Title: par1 (Serine/threonine-protein phosphatase 2A 56 kDa regulatory subunit delta 1 isoform), Schizosaccharomyces pombe

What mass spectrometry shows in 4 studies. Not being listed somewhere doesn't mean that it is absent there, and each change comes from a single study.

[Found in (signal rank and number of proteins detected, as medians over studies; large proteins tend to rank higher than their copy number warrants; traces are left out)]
• cultured cells	rank 1300 of 2400 (3 studies, 1100 to 1400)

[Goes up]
• Schizosaccharomyces pombe whole-cell lysates | phosphate-free medium for 12 h vs before starvation | 1.3-fold
• Schizosaccharomyces pombe whole-cell lysates | phosphate-free medium for 24 h vs before starvation | 1.3-fold